Bbox1 – Gamma-butyrobetaine dioxygenase, Mus musculus [Q924Y0]

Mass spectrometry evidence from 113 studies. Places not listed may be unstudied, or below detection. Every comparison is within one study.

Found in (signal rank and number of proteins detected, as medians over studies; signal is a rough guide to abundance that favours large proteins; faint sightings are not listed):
liver	#820 of 4600 (92 studies, middle half 700 to 950)
hepatocytes	#1200 of 6600 (3 studies, 490 to 3000)
back skin dermis	#660 of 1900 (1 study)
skin	#920 of 2600 (3 studies, 600 to 2600)
ear dermis	#870 of 2000 (1 study)
paw skin	#1700 of 6900 (2 studies, 1600 to 1800)
primary hepatocytes	#1700 of 4900 (2 studies, 1300 to 2100)
forebrain	#3000 of 7600 (1 study)
pelvis	#2700 of 6100 (1 study)
forearm bone	#2800 of 6400 (1 study)
femur	#2900 of 6200 (1 study)
intestine	#2500 of 4500 (1 study)
calvaria	#2700 of 4600 (1 study)
brain endothelial cells	#3600 of 7200 (1 study)
midbrain	#3000 of 5100 (1 study)
astrocytes	#3500 of 6800 (2 studies, 2800 to 4200)
brain	#4900 of 8300 (5 studies, 3100 to 6600)
thalamus	#5800 of 8800 (1 study)

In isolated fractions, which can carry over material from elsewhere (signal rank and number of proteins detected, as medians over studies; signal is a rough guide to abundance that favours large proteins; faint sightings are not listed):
liver, cytoplasm	#770 of 6600 (1 study)
liver, post-nuclear supernatant	#640 of 3800 (1 study)
liver, membranes	#850 of 3500 (1 study)
liver, nuclear extract	#1700 of 6500 (1 study)

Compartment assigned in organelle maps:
cytoplasm	liver

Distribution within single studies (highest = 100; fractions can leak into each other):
liver 100, brain 16, kidney 11
liver 100, brain 14, kidney 10
liver 100, brain 9
paw skin 100, dorsal spinal cord 36

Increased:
NPLC0393 vs no NPLC0393, both with CCl4, in liver of male C57BL/6 mice: 1.3× (n=3)
high-fat diet vs chow diet, both vehicle-treated, in liver tissue of adult male C57BL/6N mice on a high-fat diet vs liver tissue of adult male C57BL/6N mice on a chow diet: 1.6× (n=3)
lanifibranor (30 mg/kg, 21 days) vs vehicle, in liver of female Lal-/- (lysosomal acid lipase-deficient) mice: 2.7× (n=4)
cligosiban vs vehicle gel, both with imiquimod, in back skin of adult mice: 2× (n=6)
anti-IL-17RA antibody vs vehicle gel, both with imiquimod, in back skin of adult mice: 1.6× (n=6)

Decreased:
Apc/Smad4 intestinal cancer cachexia vs wild-type littermates, females, in liver of C57BL/6N-background mice: 1.4× (n=2)
Apc/Smad4 intestinal cancer cachexia vs wild-type littermates, males, in liver of C57BL/6N-background mice: 1.4× (n=2)
SEKI melanoma xenograft cachexia vs tumour-free controls, females, in liver of BALB/c nude mice: 1.3× (n=2)
CCl4 vs olive oil control, in liver of male C57BL/6 mice: 1.3× (n=3)
hepatocyte Tsc1 knockout with RagA GTP vs wild type, in livers of adult female mice after 24 h fasting: 1.8× (n=4)
liver-specific Lonp1 knockout vs wild type, in liver of mice: 1.9× (n=3)
long-acting glucagon analogue vs vehicle, chow diet, in liver of mice: 1.7× (n=4)
imiquimod with vehicle gel vs vehicle gel only, in back skin of adult mice: 2.9× (n=6)

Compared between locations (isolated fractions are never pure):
dorsal spinal cord vs dorsal root ganglia, in Mus musculus: quantified only in Spinal cord (n=6)
kidney vs brain, in Mus musculus: 1.5× lower (n=2)
kidney vs brain, in Mus musculus: 1.4× lower (n=2)
kidney vs liver, ZT7, in Mus musculus nuclear extract: quantified only in Liver ZT7 (n=3)
kidney vs liver, ZT10, in Mus musculus nuclear extract: quantified only in Liver ZT10 (n=3)
liver vs brain, in Mus musculus: 6.3× higher (n=2)
liver vs brain, in Mus musculus: 7.1× higher (n=2)
lung vs liver, ZT7, in Mus musculus nuclear extract: quantified only in Liver ZT7 (n=3)
lung vs liver, ZT10, in Mus musculus nuclear extract: quantified only in Liver ZT10 (n=3)